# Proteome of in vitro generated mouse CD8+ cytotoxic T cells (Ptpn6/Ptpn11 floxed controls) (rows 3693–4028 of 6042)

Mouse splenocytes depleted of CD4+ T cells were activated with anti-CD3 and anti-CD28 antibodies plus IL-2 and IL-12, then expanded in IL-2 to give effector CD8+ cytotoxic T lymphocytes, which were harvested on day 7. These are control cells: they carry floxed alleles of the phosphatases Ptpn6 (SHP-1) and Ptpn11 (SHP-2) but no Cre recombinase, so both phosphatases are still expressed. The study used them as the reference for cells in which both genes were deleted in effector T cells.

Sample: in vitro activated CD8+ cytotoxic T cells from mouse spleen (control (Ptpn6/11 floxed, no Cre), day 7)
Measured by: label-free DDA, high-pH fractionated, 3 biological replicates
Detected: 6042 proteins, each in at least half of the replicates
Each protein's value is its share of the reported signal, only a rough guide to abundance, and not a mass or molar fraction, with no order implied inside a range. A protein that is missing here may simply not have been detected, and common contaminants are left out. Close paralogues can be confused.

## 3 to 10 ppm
gene	accession
Abitram	Q80ZQ9
Adat2	Q6P6J0
Adi1	Q99JT9
Aebp2	Q9Z248
Ak6	Q8VCP8
Alcam	Q61490
Alg2	Q9DBE8
Amdhd2	Q8JZV7
Ap3s1	Q9DCR2
Apoo	Q9DCZ4
Arid1b	E9Q4N7
Arl2	Q9D0J4
Arl4c	P61208
Arl6ip4	Q9JM93
Arl8b	Q9CQW2
Arrdc1	Q99KN1
Asf1a	Q9CQE6
Atp6v1f	Q9D1K2
Aven	Q9D9K3
Bacc1	Q9DCT6
Bag2	Q91YN9
Baiap2	Q8BKX1
Bbc3	Q99ML1
Bcl11b	Q99PV8
Bcl2l13	P59017
Birc5	O70201
Bles03	Q8VD62
Camk2d	Q6PHZ2
Carhsp1	Q9CR86
Casc3	Q8K3W3
Cd244	Q07763
Cdc26	Q99JP4
Cdc45	Q9Z1X9
Cdca7	Q9D0M2
Cdkn2aipnl	Q9D211
Chp1	P61022
Ciao2a	Q9DCL2
Cisd3	B1AR13
Clcc1	Q99LI2
Clp1	Q99LI9
Cnot7	Q60809
Cnpy4	Q8BQ47
Cog3	Q8CI04
Cog4	Q8R1U1
Coil	Q5SU73
Commd10	Q8JZY2
Coq7	P97478
Cpt1a	P97742
Csnk1d/Csnk1e	Q9DC28
Cst3	P21460
Cstf2t	Q8C7E9
Cul4a	Q3TCH7
Custos	Q3UY34
Dhrs7	Q9CXR1
Dhx33	Q80VY9
Dhx34	Q9DBV3
Diablo	Q9JIQ3
Dipk2a	Q3USZ8
Dlgap4	B1AZP2
Dmap1	Q9JI44
Dnajc10	Q9DC23
Dnajc17	Q91WT4
Dph5	Q9CWQ0
Dync1li2	Q6PDL0
Eci2	Q9WUR2
Efr3a	Q8BG67
Ehmt2	Q9Z148
Eif4e2	Q8BMB3
Eif4e3	Q9DBB5
Eif4ebp1	Q60876
Eipr1	Q8K0G5
Elf2	Q9JHC9
Ensa	P60840
Erc1	Q99MI1
Ercc2	O08811
Ercc3	P49135
Ergic3	Q9CQE7
Ess2	O70279
Fam133b	Q9CVI2
Fbxo3	Q9DC63
Fbxo38	Q8BMI0
Fgfr1op2	Q9CRA9
Flad1	Q8R123
Fndc3a	Q8BX90
Fnta	Q61239
Fsaf1	Q8CIL4
Fxn	O35943
Galnt3	P70419
Gclc	P97494
Gdi1	P50396
Gemin2	Q9CQQ4
Gfm2	Q8R2Q4
Gipc1	Q9Z0G0
Gmeb1	Q9JL60
Gmpr2	Q99L27
Gpalpp1	Q69ZC8
Gpatch11	Q3UFS4
Gpatch8	A2A6A1
Gpn3	Q9D3W4
Grap	Q9CX99
Grn	P28798
Gtf2h2	Q9JIB4
Gtf3c3	Q3TMP1
Gtf3c4	Q8BMQ2
Gys1	Q9Z1E4
Gzmk	O35205
H2-Q8	P14430
Hars2	Q99KK9
Haus3	Q8QZX2
Haus6	Q6NV99
Hdac3	O88895
Hdgfl3	Q9JMG7
Hdhd5	Q91WM2
Hkdc1	Q91W97
Hmgn1	P18608
Hook2	Q7TMK6
Hps6	Q8BLY7
Hsd17b7	O88736
Inpp1	P49442
Ints14	Q8R3P6
Ints2	Q80UK8
Ints5	Q8CHT3
Ipo8	Q7TMY7
Itpr1	P11881
Itprid2	Q922B9
Jakmip1	Q8BVL9
Kcmf1	Q80UY2
Kif13b	A0A286YCV9
Kif3b	Q61771
Kin	Q8K339
Klc2	O88448
Kras	P32883
Ksr1	Q61097
Lactb	Q9EP89
Lamtor2	Q9JHS3
Lancl2	Q9JJK2
Lgalsl	Q8VED9
Lipa	Q9Z0M5
Ly75	Q60767
Lyrm4	Q8K215
Maip1	Q8BHE8
Man2c1	Q91W89
Map4k4	P97820
Mapre2	Q8R001
Mea1	Q64327
Med15	Q924H2
Men1	O88559
Mettl3	Q8C3P7
Mink1	Q9JM52
Mipep	A6H611
Mrpl33	Q9CQP0
Mrpl45	Q9D0Q7
Mrpl54	Q9CPW3
Mrpl55	Q9CZ83
Mrpl58	Q8R035
Mrps14	Q9CR88
Mrps17	Q9CQE3
Mrrf	Q9D6S7
Msh3	P13705
Msi2	Q920Q6
Msra	Q9D6Y7
Mtif2	Q91YJ5
Mtmr12	Q80TA6
Mtmr3	Q8K296
Mtrr	Q8C1A3
Naa30	Q8CES0
Nbn	Q9R207
Ncoa3	O09000
Nde1	Q9CZA6
Nfrkb	Q6PIJ4
Nfyc	P70353
Nipsnap2	O55126
Nsmce2	Q91VT1
Nsmce3	Q9CPR8
Nsun5	Q8K4F6
Ntpcr	Q9CQA9
Nuf2	Q99P69
Nxn	P97346
Odr4	Q4PJX1
Orc1	Q9Z1N2
Orc2	Q60862
Osbpl9	A2A8Z1
Otud5	Q3U2S4
Ovca2	Q9D7E3
P2ry14	Q9ESG6
Papolg	Q6PCL9
Paxip1	Q6NZQ4
Pdp2	Q504M2
Pdzd8	B9EJ80
Pea15	Q62048
Pfkm	P47857
Pggt1b	Q8BUY9
Pgs1	Q8BHF7
Phactr4	Q501J7
Phf8	Q80TJ7
Pinx1	Q9CZX5
Plod2	Q9R0B9
Pms2	P54279
Pnisr	A2AJT4
Polk	Q9QUG2
Polr2j	O08740
Polr3f	Q921X6
Pop5	Q9DB28
Ppp2cb	P62715
Ppp4r1	Q8K2V1
Prcc	Q9EQC8
Prkab1	Q9R078
Prkdc	P97313
Prkrip1	Q9CWV6
Prpf39	Q8K2Z2
Prune1	Q8BIW1
Q8R3Y5	Q8R3Y5
Q9CRC3	Q9CRC3
Q9CWU4	Q9CWU4
Rab3d	P35276
Rabep1	O35551
Rabggtb	P53612
Rabl6	Q5U3K5
Rad18	Q9QXK2
Rad54l2	Q99NG0
Rb1	P13405
Rbm33	Q9CXK9
Rbm7	Q9CQT2
Rbmx	Q9WV02
Rcn1	Q05186
Rcn3	Q8BH97
Rex1bd	Q9CYZ6
Rgs19	Q9CX84
Rgs3	Q9DC04
Rint1	Q8BZ36
Riok2	Q9CQS5
Rnf13	O54965
Rpp25l	Q99JH1
Rpp38	Q80UU2
Rprd2	Q6NXI6
Rsbn1	Q80T69
Rsbn1l	D3Z0K6
Runx2	Q08775
Samsn1	P57725
Scaf1	Q5U4C3
Scaf4	Q7TSH6
Scrn2	Q8VCA8
Sec61g	P60060
Sec62	Q8BU14
Sephs2	P97364
Serinc3	Q9QZI9
Setd1a	E9PYH6
Setd2	E9Q5F9
Setd6	Q9CWY3
Sfswap	Q3USH5
Sh3bp2	Q06649
Sh3glb2	Q8R3V5
Shoc2	O88520
Sipa1l1	Q8C0T5
Slc33a1	Q99J27
Slc39a7	Q31125
Slc4a7	Q8BTY2
Slc7a6	Q8BGK6
Smarcad1	Q04692
Smarcd1	Q61466
Smg8	Q8VE18
Snapin	Q9Z266
Snrnp27	Q8K194
Sntb2	Q61235
Snx17	Q8BVL3
Sord	Q64442
Spart	Q8R1X6
Spp1	P10923
Spryd4	Q91WK1
Stau1	Q9Z108
Steep1	Q8VDP2
Stn1	Q8K2X3
Stx4	P70452
Stx7	O70439
Suox	Q8R086
Surf2	P09926
Synj1	Q8CHC4
Sypl1	O09117
Taf4	A0A2I3BPN6
Taf6	Q62311
Taf6l	Q8R2K4
Tbc1d10b	Q8BHL3
Tbcel	Q8C5W3
Tbx21	Q9JKD8
Terf2	O35144
Tfb1m	Q8JZM0
Tgs1	Q923W1
Thg1l	Q9CY52
Tma16	Q9CR02
Tmed4	Q8R1V4
Tmf1	B9EKI3
Tnfrsf1b	P25119
Tollip	Q9QZ06
Tom1	O88746
Tomm6	Q9CQN3
Tp53rkb	Q99PW4
Tpm1	P58771
Traf6	P70196
Trappc13	Q3TIR1
Trex1	Q91XB0
Trim21	Q62191
Trim32	Q8CH72
Trim5	E9PV98
Triobp	Q99KW3
Trip10	Q8CJ53
Tsr2	Q8C8T8
Tut4	B2RX14
Txnl4a	P83877
Uba7	Q9DBK7
Ubac2	Q8R1K1
Ube2t	Q9CQ37
Ube3c	Q80U95
Ubl7	Q91W67
Ubr1	O70481
Ubr3	Q5U430
Unc119	Q9Z2R6
Upf3b	Q3ULL6
Uprt	B1AVZ0
Uqcc4	Q6RUT7
Usp16	Q99LG0
Uxs1	Q91XL3
Vipas39	Q8BGQ1
Vwa8	Q8CC88
Wdr11	Q8K1X1
Xaf1	Q5NBU8
Yif1b	Q9CX30
Yrdc	Q3U5F4
Zbtb7a	O88939
Zdhhc20	Q5Y5T1
Zfand2b	Q91X58
Zgpat	Q8VDM1
Zmym2	Q9CU65
Zmynd8	A2A483
Znrf2	Q71FD5
Zrsr2	Q62377
Zyg11b	Q3UFS0